Proteins crosslinked to the 3' external transcribed spacer of 45S pre-rRNA in human HCT116 cells (TREX)

The 3' external transcribed spacer (3'ETS) is a short stretch at the end of the 45S ribosomal RNA precursor that is removed during rRNA processing. HCT116 colorectal cancer cells were UV-C crosslinked, and RNA–protein adducts were purified and annealed to antisense DNA oligonucleotides covering the 3'ETS. RNase H digestion then released the proteins bound to this region. Parallel samples processed without RNase H were the controls.

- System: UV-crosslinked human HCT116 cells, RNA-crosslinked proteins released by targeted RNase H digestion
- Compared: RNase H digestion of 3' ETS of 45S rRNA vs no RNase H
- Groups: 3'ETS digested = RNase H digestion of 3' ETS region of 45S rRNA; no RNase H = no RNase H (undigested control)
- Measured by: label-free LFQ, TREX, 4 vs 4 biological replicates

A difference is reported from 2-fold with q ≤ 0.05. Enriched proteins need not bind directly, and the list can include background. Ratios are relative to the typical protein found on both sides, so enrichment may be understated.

Of 2209 proteins compared, 5 were enriched.

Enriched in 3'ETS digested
Gene	Name	Fold change	Same direction in
RSRC2	Arginine/serine-rich coiled-coil protein 2	2.4×	4/4
SRSF5	Serine/arginine-rich splicing factor 5	2.2×	4/4
SRSF10	Serine/arginine-rich splicing factor 10	2.1×	4/4
RPS17	Small ribosomal subunit protein eS17	2×	4/4

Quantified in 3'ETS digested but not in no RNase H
Gene	Protein name	Replicates detected
EXOSC4	Exosome complex component RRP41	4/4

The exosome subunit EXOSC4 was detected only after digestion, which fits the exosome's role in trimming spacer sequences from pre-rRNA. SRSF5, SRSF10 and RSRC2 are serine/arginine-rich splicing-related proteins that are also released when other rRNA regions are digested. Their enrichment here may therefore not be specific to the 3'ETS.